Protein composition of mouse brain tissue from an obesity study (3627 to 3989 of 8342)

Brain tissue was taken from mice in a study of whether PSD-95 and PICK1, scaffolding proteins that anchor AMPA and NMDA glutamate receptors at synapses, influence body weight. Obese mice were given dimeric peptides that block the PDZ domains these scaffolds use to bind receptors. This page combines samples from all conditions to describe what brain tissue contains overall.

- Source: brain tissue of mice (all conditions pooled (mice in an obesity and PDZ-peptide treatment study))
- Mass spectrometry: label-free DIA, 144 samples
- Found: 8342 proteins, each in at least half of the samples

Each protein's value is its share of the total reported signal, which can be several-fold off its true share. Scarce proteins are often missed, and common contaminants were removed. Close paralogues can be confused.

Arf-GAP with SH3 domain, ANK repeat and PH domain-containing protein 2 (Asap2): 16 ppm; Aspartate--tRNA ligase, mitochondrial (Dars2): 16 ppm; Cell division cycle protein 16 homolog (Cdc16): 16 ppm; U4/U6 small nuclear ribonucleoprotein Prp31 (Prpf31): 16 ppm; Serine/threonine-protein kinase TBK1 (Tbk1): 16 ppm; Y-box-binding protein 1 (Ybx1): 16 ppm; Bis(5'-adenosyl)-triphosphatase (Fhit): 16 ppm; FAD-linked sulfhydryl oxidase ALR (Gfer): 16 ppm; Hsp90 co-chaperone Cdc37-like 1 (Cdc37l1): 16 ppm; Semaphorin-4D (Sema4d): 16 ppm; Ferredoxin-2, mitochondrial (Fdx2): 16 ppm; Leucyl-cystinyl aminopeptidase (Lnpep): 16 ppm; Nuclear pore membrane glycoprotein 210 (Nup210): 16 ppm; Phospholysine phosphohistidine inorganic pyrophosphate phosphatase (Lhpp): 16 ppm; HEAT repeat-containing protein 5B (Heatr5b): 16 ppm; Protein Hikeshi (Hikeshi): 16 ppm; BMP/retinoic acid-inducible neural-specific protein 1 (Brinp1): 16 ppm; Steroid receptor RNA activator 1 (Sra1): 16 ppm; Oxysterol-binding protein-related protein 6 (Osbpl6): 16 ppm.
Cytosolic iron-sulfur assembly component 2B (Ciao2b): 16 ppm; Glutamate receptor ionotropic, NMDA 2A (Grin2a): 16 ppm; PRKCA-binding protein (Pick1): 16 ppm, found in 143 of 144; Glutathione S-transferase theta-1 (Gstt1): 16 ppm; Ubiquitin-related modifier 1 (Urm1): 16 ppm; GRB2-associated-binding protein 1 (Gab1): 16 ppm; Apoptosis-stimulating of p53 protein 1 (Ppp1r13b): 16 ppm; MMS19 nucleotide excision repair protein homolog (Mms19): 16 ppm; Leydig cell tumor 10 kDa protein homolog (D8Ertd738e): 16 ppm, found in 112 of 144; Cadherin-11 (Cdh11): 16 ppm; TBC domain-containing protein kinase-like protein (Tbck): 16 ppm; SURF1-like protein (Surf1): 16 ppm; Protein FAM171B (Fam171b): 16 ppm; ATP-dependent clpX-like chaperone, mitochondrial (Clpx): 16 ppm; Interleukin-1 receptor accessory protein (Il1rap): 16 ppm; Autophagy-related protein 16-1 (Atg16l1): 15 ppm; Ras-related protein Rap-2c (Rap2c): 15 ppm; Non-lysosomal glucosylceramidase (Gba2): 15 ppm; Transmembrane and coiled-coil domains protein 1 (Tmcc1): 15 ppm.
Coiled-coil domain-containing protein 124 (Ccdc124): 15 ppm; Huntingtin-interacting protein K (Hypk): 15 ppm; Protoporphyrinogen oxidase (Ppox): 15 ppm; Complex I assembly factor TIMMDC1, mitochondrial (Timmdc1): 15 ppm; Mineralization regulator ANKH (Ankh): 15 ppm; Lon protease homolog 2, peroxisomal (Lonp2): 15 ppm; Large ribosomal subunit protein uL4m (Mrpl4): 15 ppm; Endoplasmic reticulum lectin 1 (Erlec1): 15 ppm; Protein sel-1 homolog 1 (Sel1l): 15 ppm; F-box only protein 6 (Fbxo6): 15 ppm; Dedicator of cytokinesis protein 1 (Dock1): 15 ppm; CUGBP Elav-like family member 1 (Celf1): 15 ppm; Transcription factor BTF3 (Btf3): 15 ppm; Regulation of nuclear pre-mRNA domain-containing protein 1B (Rprd1b): 15 ppm; Metabotropic glutamate receptor 8 (Grm8): 15 ppm; BAG family molecular chaperone regulator 4 (Bag4): 15 ppm; TBC1 domain family member 13 (Tbc1d13): 15 ppm; Cullin-4A (Cul4a): 15 ppm; Diacylglycerol kinase gamma (Dgkg): 15 ppm.
Protein Niban 2 (Niban2): 15 ppm; Protein diaphanous homolog 2 (Diaph2): 15 ppm; Protein PALS1 (Pals1): 15 ppm; Tetratricopeptide repeat protein 39B (Ttc39b): 15 ppm; Protein FAM234A (Fam234a): 15 ppm; Ethanolamine kinase 1 (Etnk1): 15 ppm; AFG1-like ATPase (Afg1l): 15 ppm; BCL2/adenovirus E1B 19 kDa protein-interacting protein 3-like (Bnip3l): 15 ppm; DnaJ homolog subfamily C member 10 (Dnajc10): 15 ppm; Serine/threonine-protein phosphatase 4 regulatory subunit 4 (Ppp4r4): 15 ppm; Ran-binding protein 6 (Ranbp6): 15 ppm; Transmembrane and coiled-coil domains protein 2 (Tmcc2): 15 ppm; Probable E3 ubiquitin-protein ligase HERC4 (Herc4): 15 ppm; DCN1-like protein 1 (Dcun1d1): 15 ppm; E3 ubiquitin-protein ligase RNF185 (Rnf185): 15 ppm, found in 143 of 144; Tyrosine-protein kinase (Matk): 15 ppm; Thiopurine S-methyltransferase (Tpmt): 15 ppm; Transforming, acidic coiled-coil containing protein 2 (Tacc2): 15 ppm; COMM domain-containing protein 7 (Commd7): 15 ppm.
IgG receptor FcRn large subunit p51 (Fcgrt): 15 ppm; Rho GDP-dissociation inhibitor 2 (Arhgdib): 15 ppm; Small ribosomal subunit protein mS39 (Ptcd3): 15 ppm; RELT-like protein 2 (Rell2): 15 ppm; CUGBP, Elav-like family member 5 (Celf5): 15 ppm; 40-kDa huntingtin-associated protein (F8a1): 15 ppm; UBX domain-containing protein 7 (Ubxn7): 15 ppm; Rootletin (Crocc): 15 ppm; Complex I intermediate-associated protein 30, mitochondrial (Ndufaf1): 15 ppm; Phospholipid phosphatase-related protein type 2 (Plppr2): 15 ppm; UAP56-interacting factor (Fyttd1): 15 ppm; Cell division cycle protein 23 homolog (Cdc23): 15 ppm; Cyclin-dependent kinase 14 (Cdk14): 15 ppm; Vasodilator-stimulated phosphoprotein (Vasp): 15 ppm; Chloride channel protein ClC-Ka (Clcnka): 15 ppm; Hydroxyacylglutathione hydrolase-like protein (Haghl): 15 ppm; Protein phosphatase PTC7 homolog (Pptc7): 15 ppm; Very-long-chain (3R)-3-hydroxyacyl-CoA dehydratase 2 (Hacd2): 15 ppm; BSD domain-containing protein 1 (Bsdc1): 15 ppm.
Biogenesis of lysosome-related organelles complex 1 subunit 1 (Bloc1s1): 15 ppm; Large ribosomal subunit protein mL46 (Mrpl46): 15 ppm; Type 1 phosphatidylinositol 4,5-bisphosphate 4-phosphatase (Pip4p1): 15 ppm; Diacylglycerol lipase-alpha (Dagla): 15 ppm; Serine/arginine-rich splicing factor 5 (Srsf5): 15 ppm; Scaffold attachment factor B2 (Safb2): 15 ppm; Ubiquitin-conjugating enzyme E2 Q2 (Ube2q2): 15 ppm; E3 ubiquitin-protein ligase RNF123 (Rnf123): 15 ppm; WW domain-containing oxidoreductase (Wwox): 15 ppm; Contactin-associated protein-like 4 (Cntnap4): 15 ppm; Tubulin-specific chaperone E (Tbce): 15 ppm; Seipin (Bscl2): 15 ppm; Ras-related protein Rab-8A (Rab8a): 15 ppm; Voltage-dependent N-type calcium channel subunit alpha (Cacna1b): 15 ppm; Tudor-interacting repair regulator protein (Nudt16l1): 15 ppm; Ceramide synthase 2 (Cers2): 15 ppm; WASH complex subunit 2 (Washc2): 15 ppm; Telomerase RNA component interacting RNase (Trir): 15 ppm; Cleavage and polyadenylation specificity factor subunit 2 (Cpsf2): 15 ppm.
Syntaxin-17 (Stx17): 15 ppm; Large ribosomal subunit protein uL1m (Mrpl1): 15 ppm; Ubiquitin carboxyl-terminal hydrolase (Usp33): 15 ppm; Plasminogen receptor (KT) (Plgrkt): 15 ppm; RAB7A-interacting MON1-CCZ1 complex subunit 1 (Rimoc1): 15 ppm; Atlastin-3 (Atl3): 15 ppm; DnaJ homolog subfamily C member 8 (Dnajc8): 15 ppm; SPRY domain-containing protein 7 (Spryd7): 15 ppm; U4/U6 small nuclear ribonucleoprotein Prp3 (Prpf3): 15 ppm; Neuroligin 4-like (Nlgn4l): 15 ppm; Vam6/Vps39-like protein (Vps39): 15 ppm; Netrin receptor DCC (Dcc): 15 ppm, found in 143 of 144; Beta-2-microglobulin (B2m): 15 ppm; DNL-type zinc finger protein (Dnlz): 15 ppm, found in 141 of 144; Prickle-like protein 2 (Prickle2): 15 ppm; Protein shisa-9 (Shisa9): 15 ppm; Protein arginine N-methyltransferase 8 (Prmt8): 15 ppm; Dipeptidyl peptidase 8 (Dpp8): 15 ppm; RNA 2'-O-methyltransferase FBLL1 (Fbll1): 15 ppm.
Forkhead box protein K1 (Foxk1): 15 ppm; CDP-diacylglycerol--glycerol-3-phosphate 3-phosphatidyltransferase, mitochondrial (Pgs1): 15 ppm; F-box/LRR-repeat protein 20 (Fbxl20): 15 ppm; Armadillo repeat-containing protein 6 (Armc6): 15 ppm; Target of rapamycin complex subunit LST8 (Mlst8): 15 ppm; Protein phosphatase 1 regulatory subunit 3F (Ppp1r3f): 15 ppm; Armadillo repeat-containing X-linked protein 3 (Armcx3): 15 ppm; Rho GTPase-activating protein 39 (Arhgap39): 15 ppm; Large ribosomal subunit protein mL53 (Mrpl53): 15 ppm; Reticulophagy regulator 3 (Retreg3): 14 ppm; BTB/POZ domain-containing protein 8 (Btbd8): 14 ppm; Mitochondrial inner membrane protein OXA1L (Oxa1l): 14 ppm; Poly [ADP-ribose] polymerase (Parp1): 14 ppm; Ragulator complex protein LAMTOR3 (Lamtor3): 14 ppm; sn-1-specific diacylglycerol lipase ABHD11 (Abhd11): 14 ppm; Protein jagunal homolog 1 (Jagn1): 14 ppm; Casein kinase I isoform alpha (Csnk1a1): 14 ppm; Calmodulin-binding transcription activator 1 (Camta1): 14 ppm, found in 140 of 144; Tyrosine-protein phosphatase non-receptor type 9 (Ptpn9): 14 ppm.
Syndecan-4 (Sdc4): 14 ppm; Nucleotide sugar transporter SLC35B4 (Slc35b4): 14 ppm; Regulation of nuclear pre-mRNA domain-containing protein 1A (Rprd1a): 14 ppm; Ncbp2 antisense 2 (head to head) (Ncbp2as2): 14 ppm; Acetyl-Coenzyme A acetyltransferase 3 (Acat3): 14 ppm, found in 143 of 144; Potassium/sodium hyperpolarization-activated cyclic nucleotide-gated channel 4 (Hcn4): 14 ppm; G protein-activated inward rectifier potassium channel 1 (Kcnj3): 14 ppm; Beta-catenin-like protein 1 (Ctnnbl1): 14 ppm; Neuroserpin (Serpini1): 14 ppm; Calcium-independent phospholipase A2-gamma (Pnpla8): 14 ppm; von Willebrand factor A domain-containing protein 5A (AW551984): 14 ppm, found in 142 of 144; BRO1 domain-containing protein BROX (Brox): 14 ppm; Fasciculation and elongation protein zeta-1 (Fez1): 14 ppm; Choline/ethanolaminephosphotransferase 1 (Cept1): 14 ppm; Shootin-1 (Shtn1): 14 ppm; E3 ubiquitin-protein ligase RNF114 (Rnf114): 14 ppm; Glypican-4 (Gpc4): 14 ppm; Transmembrane protein 230 (Tmem230): 14 ppm; Ubiquilin-4 (Ubqln4): 14 ppm.
Sacsin (Sacs): 14 ppm; Uridine 5'-monophosphate synthase (Umps): 14 ppm; Peroxisomal targeting signal 1 receptor (Pex5): 14 ppm; PAT complex subunit CCDC47 (Ccdc47): 14 ppm; Complex III assembly factor LYRM7 (Lyrm7): 14 ppm; Galactosylgalactosylxylosylprotein 3-beta-glucuronosyltransferase 3 (B3gat3): 14 ppm; Teneurin-4 (Tenm4): 14 ppm; Splicing factor 45 (Rbm17): 14 ppm; Myotubularin-related protein 13 (Sbf2): 14 ppm; Tetraspanin-9 (Tspan9): 14 ppm; Mitochondrial Rho GTPase 2 (Rhot2): 14 ppm; Ras-specific guanine nucleotide-releasing factor 1 (Rasgrf1): 14 ppm; Protein TANC2 (Tanc2): 14 ppm; Cyclin-dependent kinase 17 (Cdk17): 14 ppm; E3 ubiquitin-protein ligase HECW2 (Hecw2): 14 ppm; Eukaryotic translation initiation factor 2 subunit 3, X-linked (Eif2s3x): 14 ppm; Ubiquitin-associated domain-containing protein 2 (Ubac2): 14 ppm; Small ribosomal subunit protein uS15m (Mrps15): 14 ppm; NPC intracellular cholesterol transporter 1 (Npc1): 14 ppm.
Major vault protein (Mvp): 14 ppm; Mocs2: 14 ppm; PDZ and LIM domain protein 5 (Pdlim5): 14 ppm; Cystine/glutamate transporter (Slc7a11): 14 ppm; TBC1 domain family, member 22B (Tbc1d22b): 14 ppm; Citrate synthase (Csl): 14 ppm; Probable E3 ubiquitin-protein ligase IRF2BPL (Irf2bpl): 14 ppm; Leucine-rich repeat flightless-interacting protein 1 (Lrrfip1): 14 ppm; RNA-binding protein 12 (Rbm12): 14 ppm; Trafficking protein particle complex subunit 2 (Trappc2): 14 ppm; Receptor-type tyrosine-protein phosphatase gamma (Ptprg): 14 ppm; Nuclear receptor-binding protein (Nrbp1): 14 ppm; TBC1 domain family member 9B (Tbc1d9b): 14 ppm; Pumilio RNA-binding family member 2 (Pum2): 14 ppm; Cytidine deaminase (Cda): 14 ppm; Hydroxymethylglutaryl-CoA synthase, mitochondrial (Hmgcs2): 14 ppm, found in 143 of 144; Guided entry of tail-anchored proteins factor 1 (Get1): 14 ppm; Solute carrier family 23 member 2 (Slc23a2): 14 ppm; O-phosphoseryl-tRNA(Sec) selenium transferase (Sepsecs): 14 ppm.
Vacuolar fusion protein CCZ1 homolog (Ccz1): 14 ppm; C-terminal-binding protein 2 (Ctbp2): 14 ppm; Spliceosome-associated protein CWC15 homolog (Cwc15): 14 ppm; AP-1 complex subunit sigma-1A (Ap1s1): 14 ppm; Signal-induced proliferation-associated 1-like protein 1 (Sipa1l1): 14 ppm; TBC1 domain family member 5 (Tbc1d5): 14 ppm; Small ribosomal subunit protein mS34 (Mrps34): 14 ppm; FGFR1 oncogene partner 2 homolog (Fgfr1op2): 14 ppm; Protein-L-isoaspartate O-methyltransferase domain-containing protein 1 (Pcmtd1): 14 ppm; Acid-sensing ion channel 1 (Asic1): 14 ppm; Vacuolar protein sorting-associated protein 8 homolog (Vps8): 14 ppm; Arf-GAP domain and FG repeat-containing protein 2 (Agfg2): 14 ppm; 3-oxoacyl-[acyl-carrier-protein] synthase, mitochondrial (Oxsm): 14 ppm; Nucleoporin p58/p45 (Nup58): 14 ppm; FHF complex subunit HOOK interacting protein 2A (Fhip2a): 14 ppm; Solute carrier family 12 member 9 (Slc12a9): 14 ppm; Large ribosomal subunit protein mL41 (Mrpl41): 14 ppm; Spastin (Spast): 14 ppm; Teneurin-1 (Tenm1): 14 ppm.
Protein ARK2N (Ark2n): 14 ppm; Histone deacetylase (Hdac5): 14 ppm; Elongator complex protein 4 (Elp4): 14 ppm; Dynactin subunit 6 (Dctn6): 14 ppm; Interactor protein for cytohesin exchange factors 1 (Ipcef1): 14 ppm; Trafficking protein particle complex subunit 13 (Trappc13): 14 ppm; Myosin regulatory light polypeptide 9 (Myl9): 14 ppm; Constitutive coactivator of PPAR-gamma-like protein 1 (FAM120A): 14 ppm; Conserved oligomeric Golgi complex subunit 7 (Cog7): 14 ppm; Netrin-G1 (Ntng1): 14 ppm; Ras GTPase-activating-like protein IQGAP1 (Iqgap1): 14 ppm; G-protein coupled receptor-associated sorting protein 2 (Gprasp2): 14 ppm; Tensin-1 (Tns1): 14 ppm; Potassium voltage-gated channel subfamily A member 4 (Kcna4): 14 ppm; Na(+)/citrate cotransporter (Slc13a5): 14 ppm; Glycogen [starch] synthase, muscle (Gys1): 14 ppm; RILP-like protein 1 (Rilpl1): 14 ppm; Myosin phosphatase Rho-interacting protein (Mprip): 14 ppm; Opioid growth factor receptor (Ogfr): 14 ppm.
Hsp70-binding protein 1 (Hspbp1): 14 ppm; Protein FAM98A (Fam98a): 14 ppm; Upstream-binding protein 1 (Ubp1): 14 ppm; RAS guanyl-releasing protein 2 (Rasgrp2): 14 ppm; Small ribosomal subunit protein mS29 (Dap3): 14 ppm; HECT-type E3 ubiquitin transferase (Herc1): 14 ppm; Chloride intracellular channel protein 6 (Clic6): 14 ppm; Golgin subfamily A member 5 (Golga5): 14 ppm; Acyl-coenzyme A thioesterase 2, mitochondrial (Acot2): 14 ppm; Thymocyte nuclear protein 1 (Thyn1): 14 ppm; Choline O-acetyltransferase (Chat): 14 ppm, found in 138 of 144; Small ribosomal subunit protein mS35 (Mrps35): 14 ppm; Elongator complex protein 5 (Elp5): 14 ppm; E3 UFM1-protein ligase 1 (Ufl1): 14 ppm; Serine and arginine-rich splicing factor 11 (Srsf11): 14 ppm; Sonic hedgehog protein (Shh): 14 ppm, found in 141 of 144; SEC14 domain and spectrin repeat-containing protein 1 (Sestd1): 14 ppm; Acyl-CoA-binding domain-containing protein 5 (Acbd5): 14 ppm; Ubiquitin carboxyl-terminal hydrolase 4 (Usp4): 14 ppm.
Ankyrin repeat domain-containing protein 46 (Ankrd46): 14 ppm; GPI-anchor transamidase component PIGS (Pigs): 14 ppm; Calcium homeostasis endoplasmic reticulum protein (Cherp): 14 ppm; CD151 antigen (Cd151): 14 ppm; N-acetylgalactosamine kinase (Galk2): 14 ppm; DCN1-like protein 2 (Dcun1d2): 14 ppm; Protein phosphatase 1 regulatory subunit 16A (Ppp1r16a): 14 ppm; Grancalcin (Gca): 14 ppm; Transmembrane protein 19 (Tmem19): 14 ppm; mRNA export factor (Rae1): 14 ppm; Protein-glutamine gamma-glutamyltransferase 2 (Tgm2): 14 ppm; Small ribosomal subunit protein uS2m (Mrps2): 14 ppm; Rho family-interacting cell polarization regulator 1 (Ripor1): 14 ppm; Required for meiotic nuclear division protein 1 homolog (Rmnd1): 14 ppm; Contactin-associated protein like 5-1 (Cntnap5a): 14 ppm; Protocadherin gamma A8 (Pcdhga8): 13 ppm; Protein FAM117B (Fam117b): 13 ppm; Mitochondrial import receptor subunit TOM6 homolog (Tomm6): 13 ppm, found in 140 of 144; Coiled-coil domain-containing protein 25 (Ccdc25): 13 ppm.
Ubiquinol-cytochrome c reductase complex assembly factor 4 (Uqcc4): 13 ppm; Lys-63-specific deubiquitinase BRCC36 (Brcc3): 13 ppm; Ribose-phosphate pyrophosphokinase 2 (Prps2): 13 ppm; Proliferating cell nuclear antigen (Pcna): 13 ppm; Protein YIPF1 (Yipf1): 13 ppm, found in 137 of 144; RNA-binding protein 26 (Rbm26): 13 ppm; HCLS1-binding protein 3 (Hs1bp3): 13 ppm; Golgi-associated plant pathogenesis-related protein 1 (Glipr2): 13 ppm; Potassium voltage-gated channel subfamily A member 3 (Kcna3): 13 ppm; Branched-chain-amino-acid aminotransferase, mitochondrial (Bcat2): 13 ppm; PEST proteolytic signal-containing nuclear protein (Pcnp): 13 ppm; GTP-binding protein Rit2 (Rit2): 13 ppm; Janus kinase and microtubule interacting protein 1 (Jakmip1): 13 ppm; Aminomethyltransferase, mitochondrial (Amt): 13 ppm; Semaphorin-4B (Sema4b): 13 ppm; RAC-alpha serine/threonine-protein kinase (Akt1): 13 ppm; Reactive oxygen species modulator 1 (Romo1): 13 ppm; CDC42 effector protein 1 (Cdc42ep1): 13 ppm; Glycine receptor subunit beta (Glrb): 13 ppm.
Adhesion G-protein coupled receptor G1 (Adgrg1): 13 ppm; Sodium channel protein type 9 subunit alpha (Scn9a): 13 ppm; Protein turtle homolog B (Igsf9b): 13 ppm; Leucine-rich repeat-containing protein 20 (Lrrc20): 13 ppm; Large ribosomal subunit protein uL11m (Mrpl11): 13 ppm; Beta-galactosidase (Glb1): 13 ppm; Selenocysteine-specific elongation factor (Eefsec): 13 ppm; Serine/threonine-protein kinase Nek7 (Nek7): 13 ppm; Transmembrane protein 263 (Tmem263): 13 ppm; VPS35 endosomal protein-sorting factor-like (Vps35l): 13 ppm; Phosphatidylinositol 4,5-bisphosphate 5-phosphatase A (Inpp5j): 13 ppm; Ankyrin repeat domain-containing protein 34B (Ankrd34b): 13 ppm; Plasminogen (Plg): 13 ppm; TSC22 domain family protein 2 (Tsc22d2): 13 ppm; WW domain-binding protein 11 (Wbp11): 13 ppm; Ubiquitin-conjugating enzyme E2 E2 (Ube2e2): 13 ppm; Ragulator complex protein LAMTOR2 (Lamtor2): 13 ppm; Ras-related protein R-Ras (Rras): 13 ppm; Lanosterol 14-alpha demethylase (Cyp51a1): 13 ppm.
Adipocyte-related X-chromosome expressed sequence 1 (Arxes1/Arxes2): 13 ppm; Adaptin ear-binding coat-associated protein 2 (Necap2): 13 ppm; Caveolin-1 (Cav1): 13 ppm; Voltage-dependent R-type calcium channel subunit alpha-1E (Cacna1e): 13 ppm; Splicing factor 1 (Sf1): 13 ppm; SWI/SNF-related matrix-associated actin-dependent regulator of chromatin subfamily D member 1 (Smarcd1): 13 ppm; 2-oxoisovalerate dehydrogenase subunit beta, mitochondrial (Bckdhb): 13 ppm; ATP-binding cassette sub-family D member 2 (Abcd2): 13 ppm; Inter-alpha-trypsin inhibitor heavy chain H1 (Itih1): 13 ppm; Ergosterol biosynthetic protein 28 homolog (Erg28): 13 ppm; CAAX box 1 homolog A (Human) (Rtl8b): 13 ppm; UPF0729 protein C18orf32 homolog (Q91WE4): 13 ppm; Putative monooxygenase p33MONOX (P33monox): 13 ppm; Ras GTPase-activating protein 1 (Rasa1): 13 ppm; Leucine-rich repeat and immunoglobulin-like domain-containing nogo receptor-interacting protein 2 (Lingo2): 13 ppm, found in 135 of 144; BLOC-1-related complex subunit 6 (Borcs6): 13 ppm; Trophoblast glycoprotein (Tpbg): 13 ppm; Leucine-rich repeat transmembrane neuronal protein 4 (Lrrtm4): 13 ppm; Mitotic-spindle organizing protein 1 (Mzt1): 13 ppm.
SNF-related serine/threonine-protein kinase (Snrk): 13 ppm; DnaJ homolog subfamily C member 9 (Dnajc9): 13 ppm; Calpain-5 (Capn5): 13 ppm; N-alpha-acetyltransferase 10 (Naa10): 13 ppm; Regulating synaptic membrane exocytosis protein 3 (Rims3): 13 ppm; Large ribosomal subunit protein mL37 (Mrpl37): 13 ppm; Protein LSM14 homolog B (Lsm14b): 13 ppm; RUS family member 1 (Rusf1): 13 ppm; Cytoplasmic polyadenylation element-binding protein 3 (Cpeb3): 13 ppm; H1.10 linker histone (H1f10): 13 ppm; Cilia- and flagella-associated protein 20 (Cfap20): 13 ppm; Small nuclear ribonucleoprotein G (Snrpg): 13 ppm; Ribosomal protein S6 kinase alpha-5 (Rps6ka5): 13 ppm; Angiotensinogen (Agt): 13 ppm; Potassium voltage-gated channel subfamily KQT member 3 (Kcnq3): 13 ppm, found in 131 of 144; Transcription initiation factor IIA subunit 1 (Gtf2a1): 13 ppm; Myosin light chain kinase, smooth muscle (Mylk): 13 ppm; E3 ubiquitin-protein transferase MAEA (Maea): 13 ppm; Ubiquitin-conjugating enzyme E2 variant 2 (Ube2v2): 13 ppm.
Na(+)/H(+) exchange regulatory cofactor NHE-RF (Nherf2): 13 ppm; Fragile X messenger ribonucleoprotein 1 (Fmr1): 13 ppm.